# REIL2 (Cytoplasmic 60S subunit biogenesis factor REI1 homolog 2), Arabidopsis thaliana

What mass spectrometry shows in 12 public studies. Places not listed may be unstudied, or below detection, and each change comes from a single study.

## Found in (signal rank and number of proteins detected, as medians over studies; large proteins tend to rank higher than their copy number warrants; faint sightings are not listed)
* embryo [rank 1200 of 1900 (1 study)]
* root [rank 3500 of 7600 (3 studies, 2900 to 5100)]
* seedling [rank 3000 of 5500 (2 studies, 2200 to 3800)]
* whole plant [rank 3600 of 7700 (2 studies, 3100 to 4200)]
* seed [rank 4000 of 7800 (1 study)]

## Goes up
* Arabidopsis thaliana suspension cell cultures; phosphate vs phosphate-starved: 2.7x (n=4)
* Arabidopsis thaliana suspension cell cultures; phosphite vs phosphate-starved: 2.2x (n=4)
* leaves of mature rosette of Arabidopsis thaliana; ciaf1-1 mutant vs wild type Col-0: 1.4x (n=2)

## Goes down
* seeds of Arabidopsis thaliana accession Cvi-0 vs seeds of Arabidopsis thaliana accession Col-0; Cvi-0 vs Col-0, imbibed seeds, monosomal fraction: 6.1x (n=3)
* seeds of Arabidopsis thaliana accession Cvi-0 vs seeds of Arabidopsis thaliana accession Col-0; Cvi-0 vs Col-0, imbibed seeds, polysomal fraction: 2.2x (n=3)
* Arabidopsis thaliana Col-0 plants; carbon starvation vs control with carbon: 2x (n=4)
* Arabidopsis thaliana Col-0 plants; nitrogen starvation vs control with nitrogen: 2.1x (n=4)
* Arabidopsis thaliana plants; carbon starvation vs control with carbon, in atg5 knockout: 7.2x (n=4)
* Arabidopsis thaliana plants; carbon starvation vs control with carbon, in atg7 knockout: 1.6x (n=4); this study has 2 more such comparisons